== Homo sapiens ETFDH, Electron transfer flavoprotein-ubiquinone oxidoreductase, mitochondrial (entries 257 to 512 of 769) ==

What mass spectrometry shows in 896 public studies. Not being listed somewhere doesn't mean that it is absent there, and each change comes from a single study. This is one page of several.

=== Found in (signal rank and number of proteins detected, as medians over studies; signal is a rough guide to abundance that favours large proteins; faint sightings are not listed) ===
* high-grade glioma — no. 2000 of 4600 (1 study)
* MRC-5 cells — no. 2300 of 5900 (1 study)
* Ishikawa cells — no. 2200 of 5400 (2 studies, 2100 to 2200)
* MM.1S cells — no. 2300 of 5900 (7 studies, 1000 to 4600)
* pancreatic duct-like organoids — no. 2100 of 5200 (2 studies)
* germinal vesicle oocytes — no. 2300 of 6000 (1 study)
* pancreatic cancer cells — no. 2300 of 5900 (2 studies, 1200 to 3300)
* 22Rv1 cells — no. 2100 of 5100 (8 studies, middle half 1800 to 2600)
* RMG-1 cells — no. 1500 of 2500 (1 study)
* glioblastoma primary cells — no. 1700 of 3200 (1 study)
* BE(2)-C cells — no. 2600 of 7400 (1 study)
* OV231 cells — no. 2500 of 7200 (1 study)
* MCF7-TR cells — no. 1700 of 3100 (1 study)
* glioblastoma stem cells — no. 1600 of 2900 (2 studies, 1200 to 2100)
* glioma stem cells — no. 2500 of 7000 (3 studies, 2000 to 3900)
* VCaP cells — no. 2400 of 6300 (2 studies)
* LM3 cells — no. 2200 of 5300 (1 study)
* bone marrow stromal stem cells — no. 1800 of 3700 (1 study)
* sputum — no. 1500 of 2600 (1 study)
* peripheral blood mononuclear cells — no. 2400 of 6100 (4 studies, 1900 to 3100)
* skin — no. 2100 of 4700 (5 studies, 1300 to 2900)
* OCI-AML3 cells — no. 2200 of 5200 (2 studies, 2000 to 2400)
* hippocampal graft (Homo sapiens with Mus musculus) — no. 2700 of 7600 (1 study)
* MRC-5 cells (Homo sapiens with Simian adenovirus Y25 with Severe acute respiratory syndrome coronavirus 2) — no. 2400 of 5900 (1 study)
* Tig120 fibroblasts — no. 1800 of 3500 (1 study)
* intestinal epithelial cell monolayers — no. 2300 of 5500 (1 study)
* hTERT RPE-1 cells — no. 2600 of 7100 (3 studies, 2600 to 5600)
* pancreatic stroma — no. 1400 of 2000 (1 study)
* HLE-B3 cells — no. 2100 of 4600 (1 study)
* renal proximal tubular epithelial cells — no. 2700 of 7500 (1 study)
* THP-1 macrophages — no. 2300 of 5600 (3 studies, 1700 to 3500)
* Huh7 cells — no. 2700 of 7400 (9 studies, middle half 2000 to 4100)
* prostate cancer cells — no. 3100 of 9600 (1 study)
* PSN1 cells — no. 3000 of 8900 (1 study)
* mesenchymal stem cells — no. 2600 of 6800 (3 studies, 1700 to 3300)
* cultured cancer cells — no. 2900 of 8300 (1 study)
* fibroblasts — no. 2700 of 7300 (3 studies, 2500 to 2800)
* frontal cortex — no. 2000 of 3900 (4 studies, 930 to 2100)
* T47D cells — no. 2400 of 5600 (5 studies, 1300 to 3700)
* lung tumor — no. 2600 of 6600 (3 studies, 1700 to 4200)
* PL-21 cells — no. 2400 of 5700 (1 study)
* pancreatic ductal adenocarcinoma xenograft (Homo sapiens with Mus musculus) — no. 1700 of 2800 (1 study)
* vertebra bone marrow — no. 2300 of 5400 (1 study)
* occipital cortex — no. 2000 of 3800 (1 study)
* urothelial cells — no. 2800 of 7500 (1 study)
* CD8+ CAR-T cells — no. 2500 of 6400 (1 study)
* LP-1 cells — no. 2900 of 8100 (1 study)
* HaCaT cells (Homo sapiens with Human alphaherpesvirus 1) — no. 2600 of 6600 (1 study)
* Huh7 xenograft tumor (Homo sapiens with Mus musculus) — no. 2100 of 4400 (1 study)
* lung — no. 2300 of 5300 (6 studies, 950 to 3100)
* blood neutrophils — no. 2000 of 3800 (7 studies, 670 to 2700)
* fibroblasts (Homo sapiens with Murine respirovirus) — no. 2800 of 7300 (1 study)
* HEK293 cells — no. 2700 of 7100 (31 studies, middle half 1900 to 3400)
* liver sinusoidal endothelial cells — no. 2700 of 6800 (1 study)
* low-density neutrophils — no. 1800 of 3200 (1 study)
* Flp-In 293 cells — no. 2800 of 7700 (1 study)
* renal proximal tubular epithelial cells (Homo sapiens with BK polyomavirus) — no. 2800 of 7500 (1 study)
* MUTZ-3 cells — no. 2100 of 4200 (1 study)
* urothelial cells (Homo sapiens with BK polyomavirus) — no. 2800 of 7500 (1 study)
* adipose tissue mast cells — no. 1800 of 3000 (1 study)
* colon organoids — no. 2400 of 5400 (2 studies, 2000 to 2800)
* Purkinje cells — no. 1900 of 3400 (1 study)
* hepatocyte-like cells — no. 1900 of 3300 (1 study)
* KM12SM cells — no. 2700 of 6700 (1 study)
* MEG-01 cells — no. 2800 of 7300 (2 studies, 2200 to 3500)
* U-937 cells — no. 2600 of 6100 (4 studies, 1800 to 3500)
* cardiac fibroblasts — no. 2100 of 3900 (1 study)
* RPMI-8226 cells — no. 2600 of 6200 (2 studies, 2600 to 2700)
* BJ fibroblasts — no. 1700 of 2500 (1 study)
* organotypic epidermis — no. 2700 of 6700 (1 study)
* blastocyst — no. 2500 of 5800 (1 study)
* memory T cells — no. 2500 of 5500 (1 study)
* LPS141 cells — no. 2700 of 6600 (1 study)
* MOLM-13 cells — no. 2600 of 5800 (3 studies, 2400 to 3400)
* endothelial colony forming cells — no. 3100 of 8300 (1 study)
* bladder cancer cell lines — no. 2300 of 4900 (1 study)
* gastric cancer cell lines — no. 2900 of 7500 (1 study)
* iPSC-derived astrocytes (Homo sapiens with JC polyomavirus) — no. 2900 of 7600 (1 study)
* Calu-3 cells — no. 2900 of 7400 (1 study)
* activated CD4+ T cells — no. 2000 of 3400 (1 study)
* EOL-1 cells — no. 2600 of 5900 (1 study)
* dorsolateral prefrontal cortex — no. 1800 of 2800 (1 study)
* microglia — no. 2900 of 7200 (1 study)
* OCI-AML2 cells — no. 2500 of 5200 (2 studies, 2400 to 2500)
* HFFF-TERT fibroblasts (Homo sapiens with human cytomegalovirus) — no. 2600 of 5800 (1 study)
* parietal cortex — no. 2100 of 3700 (1 study)
* ovarian tumor — no. 2900 of 7300 (3 studies, 2000 to 3000)
* dermal fibroblasts — no. 2600 of 5700 (8 studies, middle half 2400 to 2900)
* bronchial epithelial cells — no. 2300 of 4600 (2 studies, 1700 to 2900)
* GSC456 glioblastoma stem cells — no. 2900 of 7000 (1 study)
* monocyte-derived macrophages — no. 2600 of 5700 (7 studies, 980 to 3500)
* TT cells — no. 3100 of 8100 (1 study)
* OPM-2 cells — no. 3100 of 8100 (1 study)
* chronic lymphocytic leukemia cells — no. 2200 of 4000 (2 studies, 1700 to 2700)
* ME-1 cells — no. 2600 of 5800 (1 study)
* HMy2.C1R cells — no. 3100 of 7700 (1 study)
* U1 cells (Homo sapiens with Human immunodeficiency virus 1) — no. 2800 of 6400 (1 study)
* MKL-1 cells (Homo sapiens with Merkel cell polyomavirus) — no. 2200 of 3900 (1 study)
* MCF-7 cells — no. 2800 of 6600 (17 studies, middle half 2100 to 3300)
* thyroid gland — no. 2300 of 4100 (2 studies, 2100 to 2400)
* MDA-MB-468 cells — no. 3300 of 8800 (2 studies, 3200 to 3400)
* T-REx-293 cells — no. 3000 of 7100 (2 studies, 2900 to 3000)
* HEK293T cells — no. 2700 of 5700 (35 studies, middle half 2300 to 3000)
* K562 cells — no. 2900 of 6900 (17 studies, middle half 2600 to 3700)
* RS4;11 cells — no. 2700 of 5800 (1 study)
* A375 cells — no. 3200 of 8000 (5 studies, 2600 to 4700)
* CD8+ T cell clones — no. 1900 of 2800 (1 study)
* cytotrophoblast progenitor cells — no. 1900 of 2900 (1 study)
* HEK293T cells (Homo sapiens with Severe acute respiratory syndrome coronavirus 2) — no. 2600 of 5200 (1 study)
* A375R cells — no. 2700 of 5600 (1 study)
* Calu-3 cells (Homo sapiens with Severe acute respiratory syndrome coronavirus 2) — no. 3100 of 7400 (2 studies, 3000 to 3200)
* RH36 cells — no. 2300 of 4300 (1 study)
* A549 cells (Homo sapiens with Influenza A virus) — no. 3400 of 8800 (2 studies, 3100 to 3600)
* RKO cells — no. 3000 of 7000 (5 studies, 690 to 3700)
* keratinocytes — no. 2400 of 4300 (3 studies, 1800 to 2900)
* carotid atherosclerotic plaque — no. 2400 of 4400 (1 study)
* cartilage chondrocytes — no. 2000 of 3100 (1 study)
* HFFF-TERT fibroblasts — no. 3000 of 6900 (2 studies, 2500 to 3500)
* HFFF-TERT fibroblasts (Homo sapiens with Vaccinia virus) — no. 3000 of 6900 (2 studies, 2600 to 3500)
* skin organoid epidermis — no. 3100 of 7100 (1 study)
* Kasumi-1 cells — no. 2400 of 4500 (2 studies, 1800 to 3000)
* T2 cells — no. 2500 of 4700 (1 study)
* naive T cells — no. 2700 of 5400 (1 study)
* PC-3 cells — no. 2800 of 5800 (10 studies, middle half 2400 to 3400)
* Jurkat cells — no. 3200 of 7500 (9 studies, middle half 2400 to 3600)
* urinary bladder — no. 2500 of 4600 (1 study)
* THP-1 cells — no. 2900 of 5900 (12 studies, middle half 2200 to 3200)
* H460 cells — no. 3000 of 6500 (1 study)
* HEL92.1.7 cells — no. 2800 of 5800 (1 study)
* brain organoids (Homo sapiens with Oropouche virus) — no. 2700 of 5200 (1 study)
* KM12C cells — no. 3100 of 6800 (1 study)
* NCI-H1975 cells — no. 3300 of 7900 (1 study)
* olfactory mucosa — no. 2200 of 3300 (1 study)
* 1321N1 cells — no. 3900 of 11000 (1 study)
* skin fibroblasts — no. 2600 of 4900 (4 studies, 1200 to 4200)
* MDA-MB-231 cells — no. 2900 of 6000 (14 studies, middle half 1800 to 3700)
* SKM-1 cells — no. 2900 of 6000 (1 study)
* cortical organoids — no. 2600 of 4800 (3 studies, 2000 to 3300)
* HT-1080 cells — no. 3400 of 8200 (3 studies, 3400 to 3800)
* melanoma — no. 2900 of 6100 (2 studies, 2900 to 3000)
* HFF-1 cells — no. 3200 of 7200 (2 studies, 3100 to 3300)
* HL-60 cells — no. 2900 of 5700 (3 studies, 1900 to 3100)
* aortic valve — no. 2300 of 3800 (1 study)
* SW1463 cells — no. 3500 of 8600 (1 study)
* bone marrow mesenchymal stem cells — no. 3200 of 7100 (1 study)
* iPSC-derived endothelial cells — no. 3100 of 6700 (1 study)
* UPMD2 cells — no. 2200 of 3200 (1 study)
* HSMM-C3 cells — no. 2500 of 4100 (1 study)
* induced regulatory T cells — no. 2300 of 3500 (1 study)
* SNU-C5 cells (Homo sapiens with Escherichia coli) — no. 3700 of 9100 (1 study)
* SIG-M5 cells — no. 3000 of 5800 (1 study)
* HFF-1 cells (Homo sapiens with Human betaherpesvirus 5) — no. 2800 of 5100 (1 study)
* intermediate monocytes — no. 2500 of 4100 (1 study)
* OCI-AML5 cells — no. 3000 of 5900 (1 study)
* AsPC-1 cells — no. 3200 of 6700 (1 study)
* PLB-985 cells — no. 3000 of 5900 (1 study)
* HAP1 cells — no. 3300 of 7100 (9 studies, middle half 2800 to 3900)
* monocyte-derived mature dendritic cells (Homo sapiens with Human alphaherpesvirus 1) — no. 2500 of 3900 (1 study)
* HaCaT cells — no. 3400 of 7500 (4 studies, 2500 to 4200)
* monocyte-derived mature dendritic cells — no. 2400 of 3900 (1 study)
* monocyte-derived mature dendritic cells (Homo sapiens with Human alphaherpesvirus 2) — no. 2400 of 3800 (1 study)
* A549-ACE2 cells — no. 3000 of 5700 (2 studies, 2500 to 3500)
* DAOY cells — no. 3300 of 7000 (1 study)
* endometrium — no. 2500 of 4000 (1 study)
* QBI-293 cells — no. 3300 of 7000 (1 study)
* HepG2 cells — no. 3300 of 6700 (15 studies, middle half 2400 to 3900)
* SNU-C5 cells — no. 3600 of 8000 (1 study)
* Ewing sarcoma cells — no. 3400 of 7300 (1 study)
* HEK293A cells — no. 2600 of 4400 (1 study)
* cancer cell lines — no. 3300 of 6900 (2 studies, 3300 to 3400)
* HUVEC — no. 3200 of 6500 (5 studies, 1900 to 4900)
* IGROV1 cells — no. 2900 of 5200 (1 study)
* GAMG cells — no. 3400 of 7000 (2 studies, 2900 to 3800)
* A549-ACE2 cells (Homo sapiens with Severe acute respiratory syndrome coronavirus 2) — no. 3100 of 5700 (2 studies, 2500 to 3600)
* iPSC-derived astrocytes — no. 3300 of 6800 (4 studies, 1100 to 4700)
* HepAD38 cells — no. 2700 of 4400 (1 study)
* SW620 cells — no. 3300 of 6800 (3 studies, 3200 to 3900)
* embryoid bodies — no. 3500 of 7200 (1 study)
* skin-derived mast cells — no. 2600 of 4100 (1 study)
* A549-hACE2 cells — no. 3400 of 6700 (1 study)
* NB4 cells — no. 2900 of 4900 (2 studies, 2500 to 3300)
* LX-2 cells — no. 3500 of 7300 (2 studies, 3200 to 3800)
* bronchial epithelial cells (Homo sapiens with Severe acute respiratory syndrome-related coronavirus) — no. 3000 of 5400 (1 study)
* brain microvascular endothelial cells — no. 2900 of 5100 (4 studies, 2400 to 4200)
* SD-1 cells — no. 3100 of 5700 (1 study)
* Ramos cells — no. 3400 of 6700 (2 studies, 3000 to 3800)
* KM12 cells — no. 2700 of 4300 (1 study)
* lentoid bodies — no. 3900 of 8700 (1 study)
* BJ-5ta cells — no. 3300 of 6400 (1 study)
* cholangiocytes — no. 3600 of 7500 (1 study)
* 1BR3-hTERT cells — no. 3600 of 7400 (1 study)
* femoral artery — no. 2500 of 3600 (1 study)
* lung microvascular endothelial cells — no. 2800 of 4600 (1 study)
* ML-2 cells — no. 3200 of 5800 (1 study)
* BT-474 cells — no. 3700 of 7700 (2 studies, 3400 to 4000)
* SET-2 cells — no. 3200 of 5900 (1 study)
* MV4-11 cells — no. 3500 of 7000 (4 studies, 2700 to 4200)
* SK-N-BE(2) cells — no. 3500 of 6800 (2 studies, 3300 to 3700)
* A549-hACE2 cells (Homo sapiens with Severe acute respiratory syndrome coronavirus 2) — no. 3500 of 6700 (1 study)
* osteosarcoma cells — no. 3600 of 7100 (1 study)
* midbrain organoids — no. 3400 of 6300 (1 study)
* UT-7 cells — no. 3300 of 5900 (1 study)
* KG-1 cells — no. 3300 of 6000 (1 study)
* aortic endothelial cells — no. 3400 of 6100 (2 studies, 2400 to 4400)
* GP2d cells — no. 3400 of 6200 (1 study)
* A431 cells — no. 3800 of 8000 (2 studies, 2500 to 5200)
* HFF cells infected with parasites (Toxoplasma gondii with Homo sapiens) — no. 2700 of 4000 (1 study)
* giant cell tumor of bone cells — no. 3600 of 7000 (1 study)
* KG-1a cells — no. 3400 of 6000 (1 study)
* tumor — no. 3400 of 6200 (1 study)
* HCC1937 cells — no. 2800 of 4100 (1 study)
* limbal epithelial stem cells — no. 2800 of 4100 (1 study)
* SK-MEL-2 cells — no. 3500 of 6600 (1 study)
* bronchial epithelial cells (Homo sapiens with Severe acute respiratory syndrome coronavirus 2) — no. 3200 of 5400 (1 study)
* PANC-1 cells — no. 3700 of 7200 (4 studies, 1800 to 4100)
* SK-MEL-28 cells — no. 4600 of 11000 (1 study)
* iPSC-derived cardiac cells — no. 3700 of 6800 (1 study)
* coronary artery endothelial cells — no. 3100 of 4700 (3 studies, 1400 to 3200)
* SNU-423 cells — no. 3600 of 6600 (1 study)
* SEM cells — no. 4000 of 8100 (1 study)
* SNU-387 cells — no. 3600 of 6300 (2 studies, 2700 to 4400)
* SW480 cells — no. 3400 of 5800 (3 studies, 3200 to 3900)
* iPSC-derived neurons — no. 4000 of 8100 (3 studies, 3600 to 5600)
* cultured breast cell line — no. 3800 of 6900 (1 study)
* induced pluripotent stem cells — no. 4000 of 7800 (7 studies, 3100 to 5400)
* PEO1 cells — no. 3600 of 6300 (1 study)
* kidney organoids — no. 3000 of 4200 (1 study)
* HCT116 cells — no. 3800 of 7000 (14 studies, middle half 3400 to 4300)
* aortic smooth muscle cells — no. 3300 of 5300 (1 study)
* K029A cells — no. 3700 of 6600 (1 study)
* RD cells — no. 4000 of 7700 (2 studies, 2900 to 5200)
* choroid plexus organoids — no. 3700 of 6300 (1 study)
* VL-17A cells — no. 3600 of 6100 (1 study)
* iPSC-derived midbrain dopaminergic neurons — no. 3800 of 6800 (2 studies, 3700 to 3900)
* HMC3 cells — no. 4200 of 8100 (2 studies, 3500 to 4800)
* induced neurons — no. 4100 of 7600 (3 studies, 2400 to 4300)
* Caco-2 cells (Homo sapiens with Severe acute respiratory syndrome coronavirus 2) — no. 4000 of 7400 (1 study)
* myotubes — no. 3200 of 4800 (1 study)
* jejunal enteroids — no. 3800 of 6700 (1 study)
* MIA PaCa-2 cells — no. 3800 of 6500 (6 studies, 2700 to 4700)
* DLD-1 cells — no. 4400 of 8900 (3 studies, 3400 to 4400)
* NCI-H2030 cells — no. 3700 of 6200 (1 study)
* Caco-2 cells — no. 3900 of 6800 (3 studies, 2000 to 4200)
* H1299 cells — no. 4100 of 7500 (2 studies, 3400 to 4800)
* colorectal cancer organoids — no. 3800 of 6300 (2 studies, 3400 to 4200)
* tonsil — no. 3400 of 5000 (1 study)
* JeKo-1 cells — no. 3500 of 5500 (1 study)
* A549 cells — no. 4100 of 7300 (17 studies, middle half 3500 to 4400)
* A2780 cells — no. 4100 of 7300 (3 studies, 3000 to 4100)
* medulloblastoma — no. 4200 of 7700 (2 studies, 3300 to 5100)
* MFM223 and MDA-MB-231 cells — no. 4000 of 6900 (1 study)
* cerebral organoids — no. 4000 of 6800 (5 studies, 1600 to 4900)
* BLM cells — no. 4200 of 7700 (1 study)
* iPSC-derived neural cells — no. 4400 of 8300 (1 study)
* luminal progenitor cells — no. 3700 of 5800 (1 study)
* embryonic stem cells — no. 4400 of 8100 (4 studies, 3800 to 5000)